# Tp53rk, TP53 regulating kinase, Rattus norvegicus

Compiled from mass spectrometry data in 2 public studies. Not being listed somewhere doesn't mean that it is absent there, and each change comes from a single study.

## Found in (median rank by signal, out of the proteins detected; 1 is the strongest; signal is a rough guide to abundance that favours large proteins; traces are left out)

left atrium: rank 2800 of 5600 (1 study)
right atrium: rank 3000 of 5700 (1 study)
heart primordium: rank 3600 of 7200 (1 study)
right ventricle: rank 3000 of 5300 (1 study)
primitive heart tube: rank 3700 of 7100 (1 study)
left ventricle: rank 3200 of 5400 (1 study)